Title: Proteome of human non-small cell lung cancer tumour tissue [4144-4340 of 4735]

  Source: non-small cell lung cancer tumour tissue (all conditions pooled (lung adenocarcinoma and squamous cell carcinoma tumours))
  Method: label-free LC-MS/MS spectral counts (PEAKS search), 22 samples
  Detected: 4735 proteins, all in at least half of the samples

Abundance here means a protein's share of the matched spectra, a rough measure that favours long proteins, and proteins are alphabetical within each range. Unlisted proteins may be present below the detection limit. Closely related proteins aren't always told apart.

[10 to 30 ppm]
  ABCB8
  ABLIM1
  ACBD5
  ACTR5
  ADD2
  ADPRH
  AGPAT3
  AGPAT5
  AKAP8L
  ALDH1A2
  ALG9
  ANKLE2
  AP1G2
  AP5B1
  APLP2
  APOD
  ARHGAP27
  ATF7IP
  ATP11A
  ATP5PF
  AVEN
  BET1
  BTD
  C17orf75
  C5orf22
  CAPN5
  CAV2
  CCDC88A
  CCNK
  CD5
  CDC23
  CDC40
  CDC42EP1
  CDK4
  CEACAM1
  CHAMP1
  CHTOP
  CIAO2A
  CLCN7
  CLEC11A
  CMC1
  CNOT7
  CPA3
  DCAF7
  DCTN6
  DCUN1D3
  DDX27
  DGKQ
  DHCR24
  DHPS
  DNAJB4
  DNM3
  DPY30
  EDC3
  ELN
  ENO3
  ENOSF1
  EPHB3/EPHB4
  ERI3
  EXOSC9
  FBP2
  FBXO2
  FBXO22
  FBXO3
  FCHSD1
  FN3K
  GALNT5
  GAS6
  GGPS1
  GPR107
  GTF3C3
  GUCY1A1
  H2AC20/H2AC18
  HAPLN3
  HDAC6
  HEATR3
  HOOK1
  HSDL1
  HSPA12B
  IGFBP3
  IGHV3-74/IGHV3-66/IGHV3-23/…
  IGKV3D-15
  IREB2
  IRF9
  ISCU
  ITGA7
  IVNS1ABP
  JAK1
  JAM3
  JCAD
  KIAA0930
  LAIR1
  LCMT1
  LGALSL
  LIMS2
  LLGL1
  LPCAT3
  LRCH1
  LRRC20
  LRWD1
  MADD
  MAGOHB
  MAL2
  MAP2K6
  MB
  MDC1
  MLKL
  MMP12
  MON1B
  MPC2
  MRGPRF
  MROH1
  MRPL19
  MRPL40
  MRPL41
  MRPL54
  MRPS18A
  MSRB2
  MTHFS
  MTMR12
  MTPAP
  MZT2B/MZT2A
  NADK
  NMRAL1
  NRBF2
  NTAN1
  ORC2
  P2RX4
  PEX5
  PIGK
  PLA2G4A
  PLAU
  PLAUR
  PLPP1
  PM20D2
  POGZ
  POLR1F
  POLR2L
  PPP2R1B
  PPP2R5C
  PVR
  RAB43
  RABAC1
  RASSF2
  RBFOX2
  RBM5
  RBM7
  REEP3
  RFC5
  RGS10
  RINT1
  RNASEL
  RNF114
  RNF123
  SEC61G
  SELENOT
  SEMA4A
  SENP3
  SEPTIN4
  SGCB
  SH3BGRL2
  SIK3
  SLC30A1
  SORBS2
  SP1
  SSC5D
  STAU2
  STX8
  SUMF1
  SUN1
  TBC1D4
  TBC1D8B
  TEX264
  THOC5
  THSD4
  TIMM17B
  TIMM22
  TIMM23/TIMM23B
  TK1
  TMEM68
  TOE1
  TPBG
  TPD52L1
  TPRG1L
  TRAPPC11
  TRIM38
  TRMT6
  TSC1
  TTC5
  TXLNG
  UHRF1
  UQCR10
  VAMP5
  XYLB
  YTHDF2
  ZAP70
  ZBTB8OS